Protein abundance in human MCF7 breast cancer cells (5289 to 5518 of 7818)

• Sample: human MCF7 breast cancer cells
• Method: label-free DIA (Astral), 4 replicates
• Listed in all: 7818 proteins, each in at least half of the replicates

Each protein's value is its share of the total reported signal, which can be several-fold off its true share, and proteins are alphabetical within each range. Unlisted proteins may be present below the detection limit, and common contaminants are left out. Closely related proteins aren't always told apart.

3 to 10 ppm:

| symbol | description |
| --- | --- |
| ABCC3 | ATP-binding cassette sub-family C member 3 |
| ABCD4 | Lysosomal cobalamin transporter ABCD4 |
| ABHD2 | Monoacylglycerol lipase ABHD2 |
| ACP6 | Lysophosphatidic acid phosphatase type 6 |
| ACTA1/ACTG2/ACTA2 | Actin, alpha skeletal muscle |
| ACTBL2 | Beta-actin-like protein 2 |
| ADAP1 | Arf-GAP with dual PH domain-containing protein 1 |
| ADAR | Double-stranded RNA-specific adenosine deaminase |
| AFG2B | ATPase family gene 2 protein homolog B |
| AGPAT1 | 1-acyl-sn-glycerol-3-phosphate acyltransferase alpha |
| AGPAT2 | 1-acyl-sn-glycerol-3-phosphate acyltransferase beta |
| ALKBH4 | Alpha-ketoglutarate-dependent dioxygenase alkB homolog 4 |
| APEX2 | DNA-(apurinic or apyrimidinic site) endonuclease 2 |
| APLP2 | Amyloid beta precursor like protein 2 |
| ARHGAP10 | Rho GTPase-activating protein 10 |
| ARL14EP | ARL14 effector protein |
| ASAP1 | Arf-GAP with SH3 domain, ANK repeat and PH domain-containing protein 1 |
| ATAD2B | ATPase family AAA domain-containing protein 2B |
| ATF1 | Cyclic AMP-dependent transcription factor ATF-1 |
| ATF7 | Cyclic AMP-dependent transcription factor ATF-7 |
| ATXN1L | Ataxin-1-like |
| AVEN | Cell death regulator Aven |
| B4GALT7 | Beta-1,4-galactosyltransferase 7 |
| BABAM1 | BRISC and BRCA1-A complex member 1 |
| BCL7C | B-cell CLL/lymphoma 7 protein family member C |
| BECN1 | Beclin-1 |
| BIRC2 | Baculoviral IAP repeat-containing protein 2 |
| BRD7 | Bromodomain-containing protein 7 |
| C3orf38 | Uncharacterized protein C3orf38 |
| CACTIN | Splicing factor Cactin |
| CACUL1 | CDK2-associated and cullin domain-containing protein 1 |
| CAMKK2 | Calcium/calmodulin-dependent protein kinase kinase 2 |
| CARNMT1 | Carnosine N-methyltransferase |
| CASTOR2 | Cytosolic arginine sensor for mTORC1 subunit 2 |
| CBL | E3 ubiquitin-protein ligase CBL |
| CBX4 | E3 SUMO-protein ligase CBX4 |
| CDK13 | Cyclin-dependent kinase 13 |
| CENPC | Centromere protein C |
| CEP41 | Centrosomal protein of 41 kDa |
| CFAP45 | Cilia- and flagella-associated protein 45 |
| CGAS | Cyclic GMP-AMP synthase |
| CHTF8 | Chromosome transmission fidelity protein 8 homolog |
| CLASRP | CLK4-associating serine/arginine rich protein |
| CNOT8 | CCR4-NOT transcription complex subunit 8 |
| COA1 | Cytochrome c oxidase assembly factor 1 homolog |
| COMMD6 | COMM domain-containing protein 6 |
| COQ8B | Atypical kinase COQ8B, mitochondrial |
| CRADD | Death domain-containing protein CRADD |
| CRBN | Protein cereblon |
| CTSC | Dipeptidyl peptidase 1 |
| CUEDC2 | CUE domain-containing protein 2 |
| CUL7 | Cullin-7 |
| CYTH2 | Cytohesin-2 |
| DCP2 | m7GpppN-mRNA hydrolase |
| DDHD1 | Phospholipase DDHD1 |
| DENND4A | C-myc promoter-binding protein |
| DHRS11 | Dehydrogenase/reductase SDR family member 11 |
| DNAAF2 | Protein kintoun |
| DOCK1 | Dedicator of cytokinesis protein 1 |
| DPH5 | Diphthine methyl ester synthase |
| DPYSL5 | Dihydropyrimidinase-related protein 5 |
| DSCC1 | Sister chromatid cohesion protein DCC1 |
| DST | Dystonin |
| DUSP11 | RNA/RNP complex-1-interacting phosphatase |
| EAF1 | ELL-associated factor 1 |
| EHHADH | Peroxisomal bifunctional enzyme |
| EIF2AK4 | eIF-2-alpha kinase GCN2 |
| ELOVL7 | Very long chain fatty acid elongase 7 |
| EMC9 | ER membrane protein complex subunit 9 |
| ENPP1 | Ectonucleotide pyrophosphatase/phosphodiesterase family member 1 |
| EPHA1 | Ephrin type-A receptor 1 |
| ERCC4 | DNA repair endonuclease XPF |
| ERCC6 | DNA excision repair protein ERCC-6 |
| FAM83G | Protein FAM83G |
| FBXO21 | F-box only protein 21 |
| FGFR1OP2 | FGFR1 oncogene partner 2 |
| FHL3 | Four and a half LIM domains protein 3 |
| FNTB | Protein farnesyltransferase subunit beta |
| GALNT6 | Polypeptide N-acetylgalactosaminyltransferase 6 |
| GARS1 | Glycine--tRNA ligase |
| GLCCI1 | Glucocorticoid-induced transcript 1 protein |
| GMEB2 | Glucocorticoid modulatory element-binding protein 2 |
| GNPTAB | N-acetylglucosamine-1-phosphotransferase subunits alpha/beta |
| GOLM1 | Golgi membrane protein 1 |
| GPRC5C | G-protein coupled receptor family C group 5 member C |
| GRPEL2 | GrpE protein homolog 2, mitochondrial |
| GTF2H1 | General transcription factor IIH subunit 1 |
| GTF2H4 | General transcription factor IIH subunit 4 |
| HABP4 | Intracellular hyaluronan-binding protein 4 |
| HAUS8 | HAUS augmin-like complex subunit 8 |
| HDAC7 | Histone deacetylase 7 |
| HOMER2 | Homer protein homolog 2 |
| HOMEZ | Homeobox and leucine zipper protein Homez |
| HPS5 | BLOC-2 complex member HPS5 |
| IFIH1 | Interferon-induced helicase C domain-containing protein 1 |
| INPP4A | Inositol polyphosphate-4-phosphatase type I A |
| ISG20 | Interferon-stimulated gene 20 kDa protein |
| ITGA5 | Integrin alpha-5 |
| KAT2A | Histone acetyltransferase KAT2A |
| KAT5 | Histone acetyltransferase KAT5 |
| KAT6A | Histone acetyltransferase KAT6A |
| KIF1B | Kinesin-like protein KIF1B |
| KMT2A | Histone-lysine N-methyltransferase 2A |
| LAMC1 | Laminin subunit gamma-1 |
| LGMN | Legumain |
| LYRM4 | LYR motif-containing protein 4 |
| LZTFL1 | Leucine zipper transcription factor-like protein 1 |
| MAP1B | Microtubule-associated protein 1B |
| MCAT | Malonyl-CoA-acyl carrier protein transacylase, mitochondrial |
| MCL1 | Induced myeloid leukemia cell differentiation protein Mcl-1 |
| MCRS1 | Microspherule protein 1 |
| MCUB | Calcium uniporter regulatory subunit MCUb, mitochondrial |
| MTRR | Methionine synthase reductase |
| MVB12A | Multivesicular body subunit 12A |
| MYORG | Myogenesis-regulating glycosidase |
| NAGA | Alpha-N-acetylgalactosaminidase |
| NECAP2 | Adaptin ear-binding coat-associated protein 2 |
| NEDD4L | E3 ubiquitin-protein ligase NEDD4-like |
| NF1 | Neurofibromin |
| NR2F6 | Nuclear receptor subfamily 2 group F member 6 |
| NT5E | 5'-nucleotidase |
| NTAN1 | Protein N-terminal asparagine amidohydrolase |
| NUDT8 | Mitochondrial coenzyme A diphosphatase NUDT8 |
| NUP42 | Nucleoporin NUP42 |
| NVL | Nuclear valosin-containing protein-like |
| OPTN | Optineurin |
| OR14J1 | Olfactory receptor 14J1 |
| ORMDL3 | ORM1-like protein 3 |
| OSBPL1A | Oxysterol-binding protein-related protein 1 |
| PAN2 | PAN2-PAN3 deadenylation complex catalytic subunit PAN2 |
| PARP9 | Protein mono-ADP-ribosyltransferase PARP9 |
| PCGF2 | Polycomb group RING finger protein 2 |
| PDCD7 | Programmed cell death protein 7 |
| PDK2 | [Pyruvate dehydrogenase (acetyl-transferring)] kinase isozyme 2, mitochondrial |
| PDLIM2 | PDZ and LIM domain protein 2 |
| PDZD11 | PDZ domain-containing protein 11 |
| PGM1 | Phosphoglucomutase-1 |
| PHAF1 | Phagosome assembly factor 1 |
| PHKA1 | Phosphorylase b kinase regulatory subunit alpha, skeletal muscle isoform |
| PIGBOS1 | Protein PIGBOS1 |
| PIGQ | Phosphatidylinositol N-acetylglucosaminyltransferase subunit Q |
| PIGU | GPI-anchor transamidase component PIGU |
| PIK3C3 | Phosphatidylinositol 3-kinase catalytic subunit type 3 |
| PIK3CA | Phosphatidylinositol 4,5-bisphosphate 3-kinase catalytic subunit alpha isoform |
| PLA2G15 | Lysosomal phospholipase A and acyltransferase |
| PLCB4 | 1-phosphatidylinositol 4,5-bisphosphate phosphodiesterase beta-4 |
| PLEKHA1 | Pleckstrin homology domain-containing family A member 1 |
| PLXND1 | Plexin-D1 |
| PPDPF | Pancreatic progenitor cell differentiation and proliferation factor |
| PPFIBP1 | Liprin-beta-1 |
| PPT2 | Lysosomal thioesterase PPT2 |
| PRKAB2 | 5'-AMP-activated protein kinase subunit beta-2 |
| PRKAR2B | cAMP-dependent protein kinase type II-beta regulatory subunit |
| PSD3 | PH and SEC7 domain-containing protein 3 |
| PSTPIP2 | Proline-serine-threonine phosphatase-interacting protein 2 |
| PTEN | Phosphatidylinositol 3,4,5-trisphosphate 3-phosphatase and dual-specificity protein phosphatase PTEN |
| PTK7 | Inactive tyrosine-protein kinase 7 |
| PTPN9 | Tyrosine-protein phosphatase non-receptor type 9 |
| Q6ZSR9 | Uncharacterized protein FLJ45252 |
| RAD18 | E3 ubiquitin-protein ligase RAD18 |
| RAPH1 | Ras-associated and pleckstrin homology domains-containing protein 1 |
| RBM6 | RNA-binding protein 6 |
| RBPMS | RNA-binding protein with multiple splicing |
| RCE1 | CAAX prenyl protease 2 |
| REV1 | DNA repair protein REV1 |
| RILPL1 | RILP-like protein 1 |
| RIPOR1 | Rho family-interacting cell polarization regulator 1 |
| RMND5A | E3 ubiquitin-protein transferase RMND5A |
| RSRC1 | Serine/Arginine-related protein 53 |
| SBF1 | Myotubularin-related protein 5 |
| SETD1A | Histone-lysine N-methyltransferase SETD1A |
| SETD2 | Histone-lysine N-methyltransferase SETD2 |
| SHROOM2 | Protein Shroom2 |
| SIAE | Sialate O-acetylesterase |
| SIGMAR1 | Sigma non-opioid intracellular receptor 1 |
| SIRT3 | NAD-dependent protein deacetylase sirtuin-3, mitochondrial |
| SLC14A1 | Urea transporter 1 |
| SLC26A6 | Solute carrier family 26 member 6 |
| SLC9A7 | Sodium/hydrogen exchanger 7 |
| SMARCAD1 | SWI/SNF-related matrix-associated actin-dependent regulator of chromatin subfamily A containing DEAD/H box 1 |
| SMTN | Smoothelin |
| SMYD4 | Protein-lysine N-methyltransferase SMYD4 |
| SNX11 | Sorting nexin-11 |
| SNX14 | Sorting nexin-14 |
| SNX30 | Sorting nexin-30 |
| SNX33 | Sorting nexin-33 |
| SPEN | Msx2-interacting protein |
| SPG7 | Mitochondrial inner membrane m-AAA protease component paraplegin |
| SRF | Serum response factor |
| SRGAP1 | SLIT-ROBO Rho GTPase-activating protein 1 |
| STARD3NL | STARD3 N-terminal-like protein |
| STRIP1 | Striatin-interacting protein 1 |
| STX10 | Syntaxin-10 |
| TAF2 | Transcription initiation factor TFIID subunit 2 |
| TAF9 | Transcription initiation factor TFIID subunit 9 |
| TAOK1 | Serine/threonine-protein kinase TAO1 |
| TBC1D2B | TBC1 domain family member 2B |
| TDG | G/T mismatch-specific thymine DNA glycosylase |
| THADA | tRNA (32-2'-O)-methyltransferase regulator THADA |
| TICRR | Treslin |
| TIMM17A | Mitochondrial import inner membrane translocase subunit Tim17-A |
| TLE1 | Transducin-like enhancer protein 1 |
| TLE4/TLE1 | Transducin-like enhancer protein 4 |
| TLE5 | TLE family member 5 |
| TMEM115 | Transmembrane protein 115 |
| TMEM160 | Transmembrane protein 160 |
| TMEM87B | Transmembrane protein 87B |
| TNS3 | Tensin-3 |
| TRAPPC6A | Trafficking protein particle complex subunit 6A |
| TRIM11 | E3 ubiquitin-protein ligase TRIM11 |
| TRIM21 | E3 ubiquitin-protein ligase TRIM21 |
| TRIM47 | E3 ubiquitin-protein ligase TRIM47 |
| TRMT11 | tRNA (guanine(10)-N(2))-methyltransferase TRMT11 |
| TRPT1 | tRNA 2'-phosphotransferase 1 |
| TRUB2 | Pseudouridylate synthase TRUB2, mitochondrial |
| TSC2 | Tuberin |
| UBR3 | E3 ubiquitin-protein ligase UBR3 |
| ULK1 | Serine/threonine-protein kinase ULK1 |
| UNC119B | Protein unc-119 homolog B |
| UPK3BL1/UPK3BL2 | Uroplakin-3b-like protein 1 |
| USP33 | Ubiquitin carboxyl-terminal hydrolase 33 |
| VEZT | Vezatin |
| VSIG10 | V-set and immunoglobulin domain-containing protein 10 |
| ZCRB1 | Zinc finger CCHC-type and RNA-binding motif-containing protein 1 |
| ZFC3H1 | Zinc finger C3H1 domain-containing protein |
| ZNF22 | Zinc finger protein 22 |
| ZNF280C | Zinc finger protein 280C |
| ZNF384 | Zinc finger protein 384 |
| ZNF592 | Zinc finger protein 592 |
| ZNF740 | Zinc finger protein 740 |